Bordetella pertussis pncB – Nicotinate phosphoribosyltransferase

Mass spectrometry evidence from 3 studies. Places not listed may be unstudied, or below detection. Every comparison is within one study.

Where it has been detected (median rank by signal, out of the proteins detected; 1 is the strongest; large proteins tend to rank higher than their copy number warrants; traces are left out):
- cultured cells; rank 830 of 1900 (2 studies, 690 to 970)

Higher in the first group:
- Bordetella pertussis Tohama I cultured in Steiner-Scholte medium; iron-depleted vs iron-replete medium, wild type: quantified only in WT iron-depleted (n=4)

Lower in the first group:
- Bordetella pertussis Tohama I cultured in Steiner-Scholte medium; hfq deletion vs wild type, both in iron-depleted medium: quantified only in WT iron-depleted (n=4)